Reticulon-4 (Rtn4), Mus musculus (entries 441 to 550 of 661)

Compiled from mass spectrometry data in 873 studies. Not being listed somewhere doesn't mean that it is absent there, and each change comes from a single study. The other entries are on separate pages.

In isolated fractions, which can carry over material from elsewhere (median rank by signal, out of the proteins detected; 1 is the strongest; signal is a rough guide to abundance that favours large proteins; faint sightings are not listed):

• stem cells, chromatin | rank 940 of 4300 (1 study)
• pancreatic cancer cells, culture medium | rank 780 of 2800 (1 study)
• brown adipose tissue, mitochondria | rank 980 of 4300 (1 study)
• 8661 pancreatic cancer cells, culture medium | rank 780 of 2600 (1 study)
• liver, cytoplasm | rank 1300 of 6600 (1 study)
• bone marrow neutrophils, neutrophil extracellular traps (Mus musculus with SFTS virus) | rank 1000 of 4200 (1 study)
• hippocampus, P2 membrane fraction | rank 840 of 2900 (1 study)
• mesothelial cells, cytosol | rank 1000 of 4200 (1 study)
• heart left ventricle, soluble fraction | rank 1100 of 3800 (1 study)
• embryonic stem cells, nucleus | rank 1200 of 4200 (1 study)

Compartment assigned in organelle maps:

• endoplasmic reticulum and golgi apparatus | E14TG2a cells

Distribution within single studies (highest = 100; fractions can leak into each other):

• blastocyst 100, morula 56, 8-cell embryo 8, metaphase II oocytes 6, down to 1-cell embryo 4
• podocytes 100, glomerular endothelial cells 71, mesangial cells 30
• brain 100, kidney 24, liver 21
• intestinal smooth muscle 100, intestinal crypt (Paneth cell-enriched) 22, intestinal villus 6
• lung 100, kidney 19, spleen 14, thymus 9
• blastocyst 100, morula 45, 4-cell embryo 34, late 2-cell embryo 32, down to late 1-cell embryo 21
• cultured microglia 100, microglia 32, BV-2 cells 27
• brain 100, liver 31, kidney 30
• brain 100, skeletal muscle 33, subcutaneous white adipose tissue 28, stomach 24, down to liver 4
• sciatic nerve 100, paw skin 83, dorsal root ganglion 50, dorsal spinal cord 38
• fractions of 4T1 cells: 2800 g pellet 100, blebbisomes 71, large extracellular vesicles 36, motile vesicles 23, down to small extracellular vesicles 12

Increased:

• adipocyte-derived extracellular vesicles from epididymal white adipose tissue of male C57BL/6J mice, isolated by ultracentrifugation; obese vs lean mice, ultracentrifugation-isolated AdEVs: 2.3-fold (n=4)
• adipocyte-derived extracellular vesicles from epididymal white adipose tissue of male C57BL/6J mice, isolated by size-exclusion chromatography; obese vs lean mice, SEC-isolated AdEVs: 2.8-fold (n=4)
• primary B cells from mouse lymph nodes, activated in culture; LPS + IL-4 stimulation vs naive: 1.7-fold (n=3)
• primary B cells from mouse lymph nodes; activated vs naive: 2-fold (n=3)
• B cells purified from lymph nodes of adult C57BL/6 mice; anti-CD40 (40 h) vs naive: 2.5-fold (n=3)
• B cells purified from lymph nodes of adult C57BL/6 mice; anti-CD40 + IL-4 (40 h) vs naive: 1.9-fold (n=3)
• B cells purified from lymph nodes of adult C57BL/6 mice; anti-IgM (40 h) vs naive: 2-fold (n=3)
• B cells purified from lymph nodes of adult C57BL/6 mice; anti-IgM + anti-CD40 (40 h) vs naive: 1.9-fold (n=3); this study has 2 more such comparisons
• blastocysts from C57BL/6J female x PWK/PhJ male mice, cultured in vitro from 8-cell embryos vs full-grown oocytes of C57BL/6J female mice; blastocyst vs full-grown oocyte: 6-fold (n=2)
• cytoplasmic fraction of bone marrow cells from INR leukemic mice co-cultured with bone marrow endothelial cells; Compound 27 Elovl1 inhibitor (5 days) vs vehicle: 1.7-fold (n=3)
• membrane fraction of bone marrow cells from INR leukemic mice co-cultured with bone marrow endothelial cells; Compound 27 Elovl1 inhibitor (7 days) vs vehicle: 1.7-fold (n=3)
• primary CD4+ T cells from mice transduced with an empty vector; CD3/CD28 activation for 48 h vs non-stimulated, empty vector: 1.6-fold (n=4)
• isolated colonic epithelial cells of mice; epithelial Dhps deletion vs floxed control, both infected with Citrobacter rodentium: 2-fold (n=3)
• mouse EPP2 pancreatic cancer cells with doxycycline-induced Cas9; 50 nM rapamycin (40 h) vs DMSO in Ctu1 knockout cells: 1.6-fold (n=5)
• hearts of 26-day-old Bud23 fl/fl mice; Bud23 knockout (Mck-Cre) vs Cre-negative littermate control: 4-fold (n=3)
• ultrapure mitochondria isolated from hearts of 17-week-old mice; Ssbp1 knockout vs control: 3.3-fold (n=5)
• heart tissue of mice; heterozygous Chchd10 mutant knock-in vs wild type: 3-fold (n=4)
• heart of young mice; cardiac-specific Cox10 knockout vs wild type: 2.3-fold (n=5)
• heart tissue of mice; Barth syndrome model vs wild type, both given solvent: 12-fold (n=3)
• hearts of mice; AAV wild-type Rbm20 vs PBS, in wild-type mice: 2-fold (n=4)
• hearts of mice; Rbm20-R636Q homozygous (DCM) vs wild type, both given PBS: 2.5-fold (n=4)
• NP-40 soluble fraction of left ventricles of 14-17 week old mice; Rbm20 P635L knock-in vs wild type: 1.4-fold (n=6)
• NP-40 soluble fraction of left ventricles of 14-17 week old mice; Rbm20 R636Q knock-in vs wild type: 1.7-fold (n=6)
• immortalized adult-derived mouse microglial (IMG) cells; LPS (24 h) vs untreated, in Kdm5b knockout cells: 1.6-fold (n=3)
• inguinal white adipose tissue of adult male C57BL/6J mice; high-fat diet-induced obesity vs chow-fed control: 1.8-fold (n=5)
• mitochondria-enriched fractions from early-passage intestinal organoids of C57BL/6 mice; Keap1 knockdown vs wild type: 3.2-fold (n=3)
• kidney of adult mice; unilateral ureteral obstruction vs sham operation: 6-fold (n=5)
• kidney of male mice; ischemia-reperfusion injury vs sham, both on control diet: 1.9-fold (n=3)
• extracted fraction of kidneys from mice; Pkd1nl/nl vs wild type: 4.1-fold (n=4)
• livers of 5-week-old HyD-LIR flox/flox mice; hepatocyte-specific HyD-LIR-Venus expression (Alb-Cre) vs HyD-LIR flox/flox control without Cre: 18-fold
• liver of mice; CDAHFD vs regular chow: 1.6-fold (n=6)
• liver of male C57BL/6 mice; CCl4 vs olive oil control: 1.7-fold (n=3)
• liver tissue of adult male C57BL/6N mice on a high-fat diet vs liver tissue of adult male C57BL/6N mice on a chow diet; high-fat diet vs chow diet, both vehicle-treated: 1.8-fold (n=3)
• livers of adult female mice after 24 h fasting; hepatocyte Tsc1 knockout with RagA GTP vs wild type: 1.5-fold (n=4)
• liver of mice; advanced NASH (fibrotic) vs normal: 3.1-fold (n=8)
• liver of Ldlr-deficient mice; high-fat diet vs regular chow diet, 6 months: 7.5-fold (n=6)
• cytoplasmic fraction of livers from 3-month-old C57BL/6 mice; hepatocyte-specific Atg7 knockout vs control: 7.6-fold
• liver of adult male mice; fast food-mimicking diet vs low-fat diet, both at 22 °C for 24 weeks: 2.1-fold (n=6)
• matrix vesicles isolated from extracellular matrix of MC3T3-E1 mouse osteoblast cultures; day 21 vs day 7 of osteogenic differentiation: 7-fold (n=3)
• allograft tumors of mouse melanoma cells grown in C57BL/6 mice; Ndufs4 knockout vs non-targeting control: 1.3-fold (n=4)
• oocyte-like cells (mini-oocytes) induced in culture from mouse embryonic stem cells vs fully grown oocytes collected from ovaries of mice; 4F mini-oocytes (day 21) vs in vivo fully grown oocytes: 1.9-fold (n=3)
• oocyte-like cells (mini-oocytes) induced in culture from mouse embryonic stem cells vs fully grown oocytes collected from ovaries of mice; 8F mini-oocytes (day 21) vs in vivo fully grown oocytes: 1.7-fold (n=3)
• mouse oocytes and pre-implantation embryos, zona pellucida removed; morula vs 8-cell embryo: 7-fold (n=2)
• pancreas of mice; cerulein-induced acute pancreatitis vs sham: 2-fold (n=6)
• islets of Langerhans from young adult mice; beta-cell Atg7 knockout vs littermate control: 1.4-fold (n=3)
• FACS-sorted preCFU-E progenitors (Lin- Sca-1- c-kit+ CD41- FcgRII/III- CD150+ CD105+) from mouse bone marrow; Ptbp1 knockout vs wild type: 3.5-fold (n=3)
• primary myoblasts isolated from mouse gastrocnemius muscle and expanded in culture; ERK inhibitor (24 h) vs DMSO: 2.4-fold (n=3)
• phagosomes isolated from RAW264.7 mouse macrophages; IFN-γ activation vs resting: 2-fold (n=3)
• right ventricle of mice; Pkp2 conditional knockout vs control: 1.9-fold (n=5)
• right ventricle of adult mice; chronic hypoxia vs standard chow diet (normoxia): 1.6-fold (n=4)
• sciatic nerve of 12-week-old female mice; spared nerve injury vs sham surgery, 7 days after: 1.6-fold (n=6)
• sciatic nerve of 12-week-old male mice; spared nerve injury vs sham surgery, 7 days after: 1.6-fold (n=6)
• sciatic nerve of 4-week-old male mice; spared nerve injury vs sham surgery, 7 days after: 1.6-fold (n=6)
• subcutaneous white adipose tissue of male C57BL/6J mice; cold (5 °C) vs thermoneutral (30 °C), 3 weeks: 1.8-fold (n=5)
• testis of 11-month-old male mice; human aromatase overexpression (AROM+) vs wild type: 1.8-fold (n=3)

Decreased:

• secreted proteins in concentrated culture supernatant of mouse 9091 pancreatic cancer cells; trametinib plus nintedanib (3 days) vs untreated: 6-fold (n=3)
• secreted proteins in concentrated culture supernatant of mouse 9091 pancreatic cancer cells; trametinib plus nintedanib (7 days) vs untreated: 3.4-fold (n=3)
• splenic CD23+ B cells from mice, purified and stimulated in vitro; TLR9 ligand added vs none, in wild-type B cells stimulated with anti-IgM and anti-CD40: 1.6-fold (n=4)
• splenic CD23+ B cells from mice, purified and stimulated in vitro; TLR9 ligand added vs none, in Rock1 knockout B cells stimulated with anti-IgM and anti-CD40: 1.6-fold (n=4)
• anti-CD3-activated CD8 T cells from spleens of OT-I/Cas9 mice, expanded in culture; Tmed10 knockout vs non-targeting control sgRNA: 1.8-fold (n=6)
• decellularized extracellular matrix of colon from mice; DSS colitis day 10 vs healthy: 4.4-fold (n=5)
• cultured dorsal root ganglion explants of adult wild-type mice; oxaliplatin (50 uM, 48 h) vs vehicle: 1.5-fold (n=4)
• mouse embryonic fibroblasts and early iPSC colonies during reprogramming with Yamanaka factors; day 3 vs day 0 of reprogramming, wild-type: 2.2-fold (n=3)
• mouse embryonic fibroblasts and early iPSC colonies during reprogramming with Yamanaka factors; day 3 vs day 0 of reprogramming, CYLD-deficient: 2.1-fold (n=3)
• mouse E14Tg2a embryonic stem cells; serum/LIF steady state vs 2iL ground state: 1.6-fold (n=3)
• mouse E14Tg2a embryonic stem cells; 2iL to serum/LIF for 3 days vs 2iL: 1.7-fold (n=3)
• mouse E14Tg2a embryonic stem cells; 2iL to serum/LIF for 7 days vs 2iL: 1.7-fold (n=3)
• immortalized bone-marrow-derived macrophages from mice; transfected Kdo2-lipid A (1 ng/mL, 24 h) vs untreated: 1.6-fold (n=3)
• immortalized bone-marrow-derived macrophages from mice; Pam3CSK4 priming then transfected lipid IVa vs untreated: 1.9-fold (n=3)
• immortalized mouse macrophages (wild type); LPS (24 h) vs untreated: 1.6-fold (n=3)
• immortalized mouse macrophages with CRISPR MARCKS knockout; LPS (6 h) vs untreated, in MARCKS knockout cells: 1.7-fold (n=3)
• immortalized mouse macrophages with CRISPR MARCKS knockout; LPS (24 h) vs untreated, in MARCKS knockout cells: 1.7-fold (n=3)
• mini-gut organoids grown from mouse Lgr5+ intestinal stem cells in Matrigel; differentiated enterocyte-like state (Wnt inhibition with IWP-2) vs crypt-like state (Wnt stimulation with CHIR99021): 1.6-fold (n=3)
• mini-gut organoids grown in Matrigel from mouse Lgr5+ intestinal stem cells; differentiated (Wnt inhibition, IWP-2) vs crypt-like (Wnt stimulation, CHIR99021): 1.6-fold (n=3)
• liver of BALB/c nude mice; SEKI melanoma xenograft cachexia vs tumour-free controls, females: 1.5-fold (n=2)
• liver of male C57BL/6 mice; NPLC0393 vs no NPLC0393, both with CCl4: 1.5-fold (n=3)
• cytoplasmic fraction of livers from 3-month-old C57BL/6 mice; p62 T352A knock-in vs p62 wild type, both with hepatocyte Atg7 knockout: 5.3-fold
• CD11b-positive microglia isolated from cerebrum of mice; APP NL-G-F knock-in vs wild type, 12 months old: 1.7-fold (n=3)
• purified monocytic myeloid-derived suppressor cells differentiated ex vivo from bone marrow of C57BL/6 mice vs ex vivo differentiated bone marrow-derived myeloid cells of C57BL/6 mice cultured in B16F0-MCSF conditioned medium; monocytic MDSC vs TAM: 5.4-fold (n=3)
• oocytes isolated from mouse ovaries; postnatal day 15 vs day 10: 2.7-fold (n=6)

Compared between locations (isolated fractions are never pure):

• extracellular vesicles from mouse 4T1 breast cancer cells; MoVes vs small EVs: 2.2-fold higher (n=3)
• extracellular vesicles from mouse 4T1 breast cancer cells; MoVes vs large EVs: 1.8-fold lower (n=3)
• Mus musculus brain; pericentric heterochromatin vs whole nuclei, brain: quantified only in brain nuclei (n=3)
• Mus musculus; isolated brain endothelial cells vs full brain tissue: 3.5-fold lower (n=4)
• Mus musculus synaptic membranes; cerebellum vs hippocampus, males: 1.8-fold lower (n=4)
• laser-capture microdissected regions of mouse small intestine; crypt region (Paneth cell-enriched) vs villi: 3.5-fold higher (n=3)
• laser-capture microdissected regions of mouse small intestine; crypt region (Paneth cell-enriched) vs smooth muscle: 4-fold lower (n=3)
• Mus musculus; kidney vs brain: 4.2-fold lower (n=2)